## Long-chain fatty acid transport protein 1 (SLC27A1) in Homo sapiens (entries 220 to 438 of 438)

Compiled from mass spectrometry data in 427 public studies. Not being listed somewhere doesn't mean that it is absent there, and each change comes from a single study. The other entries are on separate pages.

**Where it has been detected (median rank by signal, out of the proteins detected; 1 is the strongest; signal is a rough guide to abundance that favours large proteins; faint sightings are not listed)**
  H4 cells  no. 3400 of 5100 (1 study)
  pericytes  no. 3800 of 6500 (1 study)
  MCF7 cells  no. 4400 of 8300 (3 studies, 3800 to 5200)
  lung endothelial cells  no. 4400 of 8500 (1 study)
  A-498 cells  no. 4100 of 7400 (1 study)
  HUVEC  no. 4500 of 8900 (2 studies, 4200 to 4900)
  DKFZ-BT66 cells  no. 3600 of 5700 (1 study)
  MAST109 cells  no. 4500 of 8700 (1 study)
  SNU-423 cells  no. 3900 of 6600 (1 study)
  SUM159PT cells  no. 3700 of 5600 (1 study)
  HFFF-TERT fibroblasts (Homo sapiens with Human betaherpesvirus 5)  no. 4300 of 7800 (1 study)
  MD55A3 cells  no. 4300 of 7700 (1 study)
  cultured cancer cells  no. 4500 of 8300 (1 study)
  fibroblasts (Homo sapiens with human cytomegalovirus)  no. 4000 of 6600 (1 study)
  leukemic stem/progenitor cells  no. 4400 of 7800 (1 study)
  NCI-H2030 cells  no. 4000 of 6200 (1 study)
  esophagus  no. 3900 of 6000 (1 study)
  colon organoids  no. 4300 of 7500 (1 study)
  MFM223 and MDA-MB-231 cells  no. 4200 of 6900 (1 study)
  blood outgrowth endothelial cells  no. 4600 of 8300 (1 study)
  neural progenitor cells  no. 3800 of 5700 (1 study)
  organotypic epidermis  no. 4200 of 6700 (1 study)
  HCT116 cells  no. 4500 of 7700 (6 studies, 2400 to 7000)
  HaCaT cells  no. 4800 of 9000 (2 studies, 4700 to 5000)
  kidney endothelial cells  no. 4700 of 8500 (1 study)
  skin organoid epidermis  no. 4300 of 7100 (1 study)
  Hs 578T cells  no. 3900 of 5800 (1 study)
  1321N1 cells  no. 5300 of 11000 (1 study)
  colorectal cancer organoids  no. 4100 of 6400 (1 study)
  HT-1080 cells  no. 4700 of 8200 (1 study)
  hippocampal graft (Homo sapiens with Mus musculus)  no. 4500 of 7600 (1 study)
  mesenchymal stem cells  no. 4300 of 6900 (2 studies, 3600 to 5000)
  HFFF-TERT fibroblasts (Homo sapiens with human cytomegalovirus)  no. 4000 of 5800 (1 study)
  SEM cells  no. 4700 of 8100 (1 study)
  mobilized peripheral blood CD34+ cells  no. 4800 of 8300 (1 study)
  placenta barrier model  no. 4400 of 7000 (1 study)
  T-ALL cells  no. 4600 of 7500 (1 study)
  pericytes (Homo sapiens with Severe acute respiratory syndrome coronavirus 2)  no. 4300 of 6500 (1 study)
  HepG2 cells  no. 4700 of 7800 (7 studies, 3600 to 5300)
  KM12C cells  no. 4400 of 6800 (1 study)
  MCF7 and T47D cells  no. 4600 of 7400 (1 study)
  mesangial cells  no. 4400 of 6800 (1 study)
  foreskin fibroblasts  no. 4600 of 7200 (1 study)
  WM239A cells  no. 4500 of 7100 (1 study)
  iPSC-derived midbrain dopaminergic neurons  no. 4400 of 6800 (2 studies, 4200 to 4600)
  pericytes (Homo sapiens with Human immunodeficiency virus 1 with Severe acute respiratory syndrome coronavirus 2)  no. 4300 of 6500 (1 study)
  metastatic pancreatic ductal adenocarcinoma tumor  no. 4500 of 7000 (1 study)
  LX-2 cells  no. 4600 of 7300 (2 studies, 4400 to 4900)
  aortic endothelial cells  no. 5000 of 8600 (1 study)
  brain endothelial cells  no. 5000 of 8500 (1 study)
  iPSC-derived neuronal cells  no. 4800 of 7600 (1 study)
  JJN-3 cells  no. 5100 of 8400 (1 study)
  lentoid bodies  no. 5100 of 8700 (1 study)
  induced neurons  no. 4900 of 7600 (3 studies, 4100 to 5100)
  MCF10A cells  no. 4800 of 7400 (3 studies, 4600 to 6000)
  hESC-derived organoids  no. 4700 of 7200 (1 study)
  A549 cells  no. 5300 of 8700 (4 studies, 4100 to 5600)
  SH-SY5Y cells  no. 5500 of 9400 (5 studies, 4300 to 6200)
  SW480 cells  no. 4900 of 7500 (2 studies, 3900 to 5900)
  TEX cells  no. 4700 of 6800 (1 study)
  KM12SM cells  no. 4700 of 6700 (1 study)
  LNCaP AI cells  no. 4700 of 6700 (1 study)
  head and neck squamous cell carcinoma tumor  no. 5500 of 9200 (1 study)
  BT-549 cells  no. 4800 of 7000 (1 study)
  colorectal tumor  no. 5800 of 10000 (1 study)
  LS180 cells  no. 6100 of 11000 (1 study)
  RKO cells  no. 4900 of 7000 (1 study)
  TT cells  no. 5300 of 8100 (1 study)
  KYSE-270 cells  no. 5400 of 8300 (1 study)
  DLD-1 cells  no. 5700 of 9300 (2 studies, 5600 to 5900)
  Caco-2 cells (Homo sapiens with Severe acute respiratory syndrome coronavirus 2)  no. 5200 of 7400 (1 study)
  HEK293 cells  no. 5500 of 8400 (2 studies, 3800 to 7300)
  NALM-6 cells  no. 5500 of 8100 (1 study)
  embryoid bodies  no. 5800 of 9000 (1 study)
  Huh7 cells  no. 5900 of 9000 (2 studies, 4500 to 7300)
  iPSC-derived dopaminergic neurons  no. 6000 of 8800 (1 study)
  SW1463 cells  no. 6000 of 8600 (1 study)
  Merkel cell carcinoma xenograft tumor (Homo sapiens with Mus musculus)  no. 6700 of 11000 (1 study)

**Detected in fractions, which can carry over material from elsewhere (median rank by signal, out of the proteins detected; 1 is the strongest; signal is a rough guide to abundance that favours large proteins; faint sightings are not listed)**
  retinal pigment epithelium, mitochondria-enriched fraction  no. 190 of 4100 (1 study)
  HEK293T cells, REEP5-positive ER membrane vesicles  no. 370 of 3700 (1 study)
  adipocytes, mitochondria  no. 370 of 2000 (1 study)
  metastatic melanoma tissue, extracellular vesicles  no. 770 of 6000 (1 study)
  A549 cells, early endosomes (Homo sapiens with Influenza A virus)  no. 1300 of 7400 (1 study)
  spinal cord, synaptoneurosomes  no. 1100 of 5500 (1 study)
  retina, RIPA buffer extract  no. 1100 of 4600 (1 study)
  A549 cells, late endosomes (Homo sapiens with Influenza A virus)  no. 1600 of 7200 (1 study)
  angular gyrus, sarkosyl-insoluble fraction  no. 1800 of 7500 (1 study)
  engineered vascular tissue, ECM-enriched extract (guanidine)  no. 2200 of 7800 (1 study)
  IMR-90 cells, insoluble fraction  no. 2100 of 7300 (1 study)
  glioblastoma cells, mitochondria-associated membranes  no. 2200 of 7500 (1 study)
  engineered vascular tissue, soluble extract  no. 2400 of 8100 (1 study)

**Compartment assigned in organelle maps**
  endoplasmic reticulum (UniProt gives cell membrane and endomembrane system)  MRC-5 cells, fibroblasts, U2OS cells, SGBS adipocytes, THP-1 cells, iNeurons

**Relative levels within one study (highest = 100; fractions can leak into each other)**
  skin cancer cell lines 100, central nervous system cancer cell lines 92, biliary tract cancer cell lines 85, thyroid cancer cells 84, down to haematopoietic and lymphoid cancer cell lines 29
  HCC1143 cells 100, HCC1419 cells 51, T47D cells 47, MDA-MB-157 cells 47, down to CAL-51 cells 26
  MDA-MB-468 cells 100, MDA-MB-231 cells 96, MDA-MB-453 cells 79, HCC1937 cells 66, down to BT-549 cells 36
  G-361 cells 100, SH-4 cells 70, SK-MEL-1 cells 50, A375 cells 37, down to SK-MEL-3 cells 20
  Kasumi-10 cells 100, COG-LL-394h cells 80, COG-LL-355h cells 79, TMD5 cells 74, down to MOLT-4 cells 12
  skull 100, vertebra 73, pelvis 39
  SNU-387 cells 100, HepG2 cells 29, PLC/PRF/5 cells 28, SNU-182 cells 22, down to Hep3B cells 3
  SNU-387 cells 100, HepG2 cells 29, PLC/PRF/5 cells 28, SNU-182 cells 23, down to Hep3B cells 3
  astrocytes 100, GIN8 cells 73, GIN31 cells 16, GIN28 cells 12
  fractions of HEK293T cells: REEP5-positive ER membrane vesicles 100, microsomes 9, whole 3
  fractions of MDA-MB-231 cells: blebbisomes 100, motile vesicles 64, large extracellular vesicles 51, small extracellular vesicles 39

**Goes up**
  human 1BR3-hTERT immortalized fibroblasts; 6 Gy irradiation (48 h) vs untreated, in PBRM1 knockout cells: 2.4-fold (n=2)
  human A431 epidermoid carcinoma cells; gefitinib (48 h) vs untreated, both with control siRNA: 1.5-fold (n=3)
  human A549 lung adenocarcinoma cells; bleomycin (60 ug/mL, 72 h) vs DMSO control: 2.1-fold (n=5)
  human ASC/TERT1 adipose-derived mesenchymal stem cells carrying an empty vector; osteogenic induction for 14 days vs growth medium (day 0), mock control cells: 2-fold (n=3)
  human bone marrow-derived mesenchymal stromal cells expanded in culture; adipogenic differentiation (14 days) vs undifferentiated: 2.2-fold (n=5)
  10-week cortical organoids differentiated from human induced pluripotent stem cells vs human induced pluripotent stem cells (UCLiOO017-A-1 line); cortical organoids (IDMA medium) vs undifferentiated iPSCs: 3.9-fold (n=3)
  10-week cortical organoids differentiated from human induced pluripotent stem cells vs human induced pluripotent stem cells (UCLiOO017-A-1 line); cortical organoids (BrainPhys medium) vs undifferentiated iPSCs: 2.8-fold (n=3)
  cultured human cells (FamC set); Torin plus ATR inhibitor vs Torin alone: 1.4-fold (n=4)
  cultured human cells (FamB set); Torin plus ATR inhibitor vs Torin alone: 1.4-fold (n=4)
  cultured human cells; STM METTL3 inhibitor vs DMSO: 1.4-fold (n=4)
  normal human dermal fibroblasts cultured in vitro; conversion into adipocyte-like cells vs non-converted fibroblasts: 2.3-fold (n=6)
  human neocortex-derived neuroepithelial stem cell cultures; 120 days of differentiation vs undifferentiated stem cells: 3.6-fold (n=2)
  adipocytes differentiated in culture from stromal vascular fraction cells of human subcutaneous adipose tissue; rosiglitazone vs solvent control: 3.9-fold (n=7)
  embryoid bodies differentiated from human hi12 iPSCs vs human hi12 induced pluripotent stem cells; embryoid bodies vs iPSCs: 1.7-fold (n=3)
  embryoid bodies differentiated from human H9 embryonic stem cells vs human H9 embryonic stem cells; embryoid body differentiation vs undifferentiated stem cells: 1.3-fold (n=3)
  embryoid bodies differentiated from human HS980 embryonic stem cells vs human HS980 embryonic stem cells; embryoid body differentiation vs undifferentiated stem cells: 1.5-fold (n=3)
  human HCCLM3 hepatocellular carcinoma cells; TGFB1 (10 ng/mL, 48 h) vs untreated: 1.8-fold (n=3)
  human HEK293T cells; chronic heat stress 39 °C for 4 days vs 37 °C, Hsp90α knockout: 1.8-fold (n=3)
  human HT29 colorectal cancer cells; PHD2 and GSTP1 double knockout vs control: 2.1-fold (n=3)
  NP-40-insoluble fraction of human IMR90 lung fibroblasts; replicative senescent vs proliferative: 1.7-fold (n=4)
  total lysate of human IMR90 lung fibroblasts; replicative senescent vs proliferative: 1.5-fold (n=4)
  human IMR90 lung fibroblasts; replicative senescence vs proliferative cells: 1.8-fold (n=4)
  human IMR90 lung fibroblasts; replicative senescence vs proliferative: 1.6-fold (n=4)
  induced hepatocytes differentiated from human iPSCs in culture vs human induced pluripotent stem cells; induced hepatocytes vs iPSCs, both control: 1.8-fold (n=5)
  human hiPSC-derived Ngn2-induced neurons vs human hiPSCs; Ngn2-induced neurons (18 days) vs hiPSCs: 7.7-fold (n=2)
  H9 human embryonic stem cells differentiating into induced neurons by NGN2 induction; day 1 vs day 0 of neuronal differentiation: 1.5-fold (n=2)
  H9 human embryonic stem cells differentiating into induced neurons by NGN2 induction; day 2 vs day 0 of neuronal differentiation: 2.3-fold (n=2)
  H9 human embryonic stem cells differentiating into induced neurons by NGN2 induction; day 4 vs day 0 of neuronal differentiation: 1.8-fold (n=2)
  H9 human embryonic stem cells differentiating into induced neurons by NGN2 induction; day 6 vs day 0 of neuronal differentiation: 1.6-fold (n=2); this study has 3 more such comparisons
  human H9 embryonic stem cell-derived induced neurons at day 20 of differentiation; ATG12 knockout vs wild type: 1.4-fold (n=4)
  human iPSC-derived cells carrying doxycycline-inducible NGN2, cultured feeder-free; day 7 of neuronal induction vs undifferentiated iPSCs: 1.9-fold (n=3)
  human iPSC-derived cells carrying doxycycline-inducible NGN2, cultured feeder-free; day 14 of neuronal induction vs undifferentiated iPSCs: 2.2-fold (n=3)
  human iPSC-derived cardiomyocytes; day 60 vs day 5 of maturation, wild type: 5.2-fold (n=3)
  human iPSC-derived cardiomyocytes; day 60 vs day 5 of maturation, cTnC D65A mutant: 7.2-fold (n=3)
  human induced pluripotent stem cells differentiated into keratinocytes in culture; day 17 of differentiation vs day 0: 2.3-fold (n=5)
  human KOLF2.1J iPSCs differentiated into neurons in culture; day 3 of neuronal differentiation vs undifferentiated iPSCs: 2.1-fold (n=5)
  human KOLF2.1J iPSCs differentiated into neurons in culture; day 7 of neuronal differentiation vs undifferentiated iPSCs: 2.4-fold (n=5)
  human KOLF2.1J iPSCs differentiated into neurons in culture; day 10 of neuronal differentiation vs undifferentiated iPSCs: 2.2-fold (n=5)
  human KOLF2.1J iPSCs differentiated into neurons in culture; day 14 of neuronal differentiation vs undifferentiated iPSCs: 2.5-fold (n=5); this study has 2 more such comparisons
  human Ff-I01 iPSCs differentiated into hepatocyte-like cells in 2D culture; day 4 of differentiation vs day 0 iPSCs: 2-fold (n=2)
  human Ff-I01 iPSCs differentiated into hepatocyte-like cells in 2D culture; day 7 of differentiation vs day 0 iPSCs: 2.1-fold (n=3)
  human Ff-I01 iPSCs differentiated into hepatocyte-like cells in 2D culture; day 9 of differentiation vs day 0 iPSCs: 2-fold (n=3)
  human Ff-I01 iPSCs differentiated into hepatocyte-like cells in 2D culture; day 11 of differentiation vs day 0 iPSCs: 2-fold (n=3); this study has 2 more such comparisons
  human K029A melanoma cells; pitavastatin (24 h) vs DMSO, in BRAF-inhibitor resistant cells: 1.3-fold (n=3)
  immortalized human KM155C25 skeletal muscle satellite cells; differentiation day 2 (48 h) vs proliferating myoblasts (day -1): 1.5-fold (n=3)
  immortalized human KM155C25 skeletal muscle satellite cells; differentiation day 3 (72 h) vs proliferating myoblasts (day -1): 1.6-fold (n=3)
  immortalized human KM155C25 skeletal muscle satellite cells; differentiation day 4 (96 h) vs proliferating myoblasts (day -1): 1.7-fold (n=3)
  human LNCaP prostate cancer cells vs human RWPE-1 benign prostate epithelial cells; LNCaP prostate cancer cells vs benign RWPE-1 cells, both in MEM: 2.4-fold (n=3)
  human LNCaP cells grown in charcoal-stripped serum medium; 10 nM R1881 vs ethanol vehicle: 1.5-fold (n=3)
  human LNCaP cells; compound T (48 h) vs DMSO: 1.6-fold (n=3)
  monocyte-derived myeloid cells from healthy human blood donors vs monocytes from healthy human blood donors; M1 macrophages vs monocytes: 3.5-fold (n=3)
  monocyte-derived myeloid cells from healthy human blood donors vs monocytes from healthy human blood donors; M2 macrophages vs monocytes: 3-fold (n=3)
  human MCF7 breast cancer cells; STARD7 shRNA knockdown vs control shRNA: 1.9-fold (n=3)
  human MDA-MB-231 breast cancer cells; PLXNB2 siRNA knockdown vs control siRNA, both as clusters: 1.6-fold (n=3)
  human MDA-MB-231 breast cancer cells; CD44 siRNA knockdown vs control: 1.3-fold (n=3)
  human MDA-MB-231 breast cancer cells; palbociclib (7 days) vs DMSO, in serum-containing medium: 1.8-fold (n=2)
  human MDA-MB-231 breast cancer cells; palbociclib (7 days) vs DMSO, serum-free medium for the last 24 h: 1.5-fold (n=3)
  human mesenchymal stem cells during induced adipogenic differentiation; day 2 vs day 0 of adipogenic induction, no inhibitor: 1.9-fold (n=3)
  monocyte-derived myeloid cells from healthy human blood donors; CAF-induced MDSC vs immature dendritic cells: 2.4-fold (n=3)
  primary human myotubes differentiated in culture from skeletal muscle myoblasts in serum-free medium; day 10 vs day 1 of differentiation, without IGF1: 1.8-fold (n=4)
  human OCI-Ly18 diffuse large B cell lymphoma cells; EZH2 inhibitor vs DMSO: 1.7-fold (n=4)
  pancreatic cells differentiated in vitro from human embryonic stem cell line HUES8; day 59 duct-like organoids vs day 13 pancreatic progenitors: 2.2-fold (n=3)
  human PC3 prostate cancer cells vs human RWPE-1 benign prostate epithelial cells; PC3 prostate cancer cells vs benign RWPE-1 cells, both in MEM: 4.8-fold (n=3)
  human PC3 cells; compound T (48 h) vs DMSO: 1.5-fold (n=3)
  human RC-K8 lymphoma cell clones; ZNF217 knockout vs wild type: 1.9-fold (n=4)
  human ReNcell neural stem cells differentiated into neurons; day 8 vs day 0 of neuronal induction, 2D culture: 1.7-fold (n=2)
  human ReNcell neural stem cells differentiated into neurons; day 18 vs day 0 of neuronal induction, 2D culture: 2.4-fold (n=2)
  human ReNcell neural stem cells differentiated into neurons; day 18 vs day 0 of neuronal induction, 3D culture: 1.6-fold (n=2)
  in vitro differentiated human SGBS adipocytes; rosiglitazone vs DMSO (8 days): 1.6-fold (n=3)
  human SH-SY5Y neuroblastoma cells; differentiated vs undifferentiated, wild type: 2.9-fold (n=3)
  human SH-SY5Y neuroblastoma cells; heterozygous USP7 knockout vs wild type, differentiated: 2.5-fold (n=3)
  human SH-SY5Y neuroblastoma cells; differentiation for 10 days vs undifferentiated, wild type: 2.5-fold (n=3)
  human SW1222 colorectal cancer cells; acidic pH 6.4 vs pH 7.4, both in hypoxia: 1.9-fold (n=3)
  laser-microdissected grey matter of temporal cortex from human post-mortem brain; semantic dementia vs non-demented controls: 1.5-fold (n=22)
  human VCaP prostate cancer cells after 2 days in hormone-deprived medium; 1 nM R1881 for 28 h vs DMSO: 1.5-fold (n=3)

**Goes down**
  primary human brain astrocytes cultured from healthy cortical tissue; SARS-CoV-2 infection vs mock: 1.5-fold (n=3)
  primary human brain astrocytes cultured from healthy cortical tissue; HIV-1 and SARS-CoV-2 co-infection vs mock: 1.5-fold (n=3)
  brain tissue from human donors; c9+FTLD-TDP vs healthy control: 2.1-fold (n=10)
  surgically resected breast tissue from patients with triple-negative breast cancer; triple-negative breast tumor vs matched adjacent non-tumor tissue: 1.7-fold (n=9)
  human Caco-2 cells; TNFa-mix vs untreated: quantified only in untreated (n=6)
  human CRL-1620 brain cancer cells; Plasmax vs DMEM culture medium: quantified only in DMEM (n=3)
  human HCT116 colorectal cancer cells; BRG1 knockout after 8 months vs early time point: 2.1-fold (n=2)
  human HEK293T cells; chronic heat stress 39 °C for 1 day vs 37 °C, wild type: 3.7-fold (n=3)
  human HT-1080 cells; NCGC-6782 (1 µM, 24 h) vs DMSO: 2.2-fold (n=4)
  human induced pluripotent stem cells 201B7 vs human dermal fibroblasts HDF1388 in culture; iPSC 201B7 vs parental dermal fibroblasts: 20-fold (n=3)
  intestinal biopsies (ileum or colon) from newly diagnosed, treatment-naive patients and healthy controls; Crohn's disease vs healthy control: 2-fold (n=67)
  human jejunal enteroids derived from adult stem cells; basal-out suspension culture vs Matrigel culture, both in differentiation medium for 6 days: 1.9-fold (n=4)
  human JMSU1 bladder cancer cells; erdafitinib-resistant vs parental: 1.6-fold (n=3)
  human K029A melanoma cells; chronic BRAF-inhibitor resistant vs parental, both DMSO-treated: 2.8-fold (n=3)
  early-stage non-small cell lung cancer tumours; large cell neuroendocrine carcinoma vs adenocarcinoma: 1.4-fold (n=10)
  laser-microdissected cells from formalin-fixed prostate tissue of a patient with signet ring cell carcinoma; signet ring carcinoma cells vs non-cancerous epithelial cells: 3.6-fold (n=3)
  sonicate fluid from arthroplasty components removed at revision surgery from people; periprosthetic joint infection vs non-infectious arthroplasty failure: 2.3-fold (n=24)
  PMA-differentiated human THP-1 macrophages; M2-like polarization (IL-4 + IL-13) vs M0 macrophages: 1.6-fold (n=3)
  human U251 glioblastoma cells carrying doxycycline-inducible shRNA; DYRK1A knockdown (doxycycline 72 h) vs same cells without doxycycline: 1.9-fold (n=3)
  human U251 glioblastoma cells under continuous temozolomide treatment; temozolomide for 6 days vs untreated: 1.8-fold (n=5)
  human U251 glioblastoma cells under continuous temozolomide treatment; temozolomide for 10 days vs untreated: 1.5-fold (n=5)
  human U251 glioblastoma cells under continuous temozolomide treatment; temozolomide for 21 days vs untreated: 2.1-fold (n=5)
  human U-2 OS osteosarcoma cells; CPSF6 knockdown vs non-silencing control, both at 37 °C: 2-fold (n=4)
  human U-2 OS osteosarcoma cells; CPSF6 knockdown vs non-silencing control, both at 39 °C: 1.7-fold (n=4)
  human U-2 OS osteosarcoma cells; 32 °C vs 37 °C in non-silencing control cells: 3-fold (n=4)
  human U-2 OS osteosarcoma cells; 32 °C vs 37 °C in CPSF6 knockdown cells: quantified only in CPSF6 KD 37 °C (n=4)

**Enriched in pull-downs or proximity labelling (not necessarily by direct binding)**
  streptavidin bead pull-downs from lysates of differentiated human KM571 muscle cells; tcDNA TSB-C1 pull-down vs beads alone: quantified only in tcDNA TSB-C1 (n=3)
  streptavidin pull-downs of APEX2-biotinylated proteins from human HEK293T cells; lysosomal APEX2 (LAMP1) vs cytosolic APEX2 (NES): 5.6-fold (n=3)
  GFP-Trap pull-downs from lentivirally transduced human HUVECs; mEGFP-SEC22B pull-down vs mEGFP alone pull-down: 8.8-fold (n=3)
  streptavidin pull-downs from patient-derived glioblastoma culture U3017MG; surface-biotinylated capture vs control capture, hypoxia: 9.3-fold (n=3)
  streptavidin pull-downs from patient-derived glioblastoma culture U3017MG; endocytosed biotinylated capture vs control capture, hypoxia: 10-fold (n=3)

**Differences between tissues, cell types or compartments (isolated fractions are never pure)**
  Homo sapiens; primary adipocytes vs stromal vascular fraction: 1.8-fold higher (n=7)
  archival FFPE triple-negative breast cancer tissue, laser-microdissected cellular neighborhoods; immune-enriched vs tumor-enriched cellular neighborhood: 2-fold higher (n=4)
  Homo sapiens CD4+ T cells; membrane/organelle fraction vs cytosol, resting cells: 4.4-fold higher (n=3)
  cortical brain tissue of healthy adult humans; isolated cerebral vessels vs bulk cortical tissue: 2.3-fold higher (n=4)
  Homo sapiens; cultured fibroblasts vs cultured keratinocytes: 2.7-fold lower (n=5)
  human HEK293T cells expressing cleavable epitope-tagged REEP5; microsomes vs cell lysate: 2.7-fold higher (n=3)
  sorted cells of the IDH1-mutant astrocytoma-derived line LGG275 after growth factor withdrawal; CD44-negative GLAST-negative oligodendrocyte-like cells vs CD44-positive GLAST-positive astrocyte-like cells: 1.7-fold lower (n=3)
  extracellular vesicles from human MDA-MB-231 breast cancer cells; MoVes vs small EVs: 1.7-fold higher (n=3)
  human neural stem cells; nucleus vs cytosol: 1.6-fold higher (n=4)
  Homo sapiens; skull vs pelvis: 2.5-fold higher (n=15)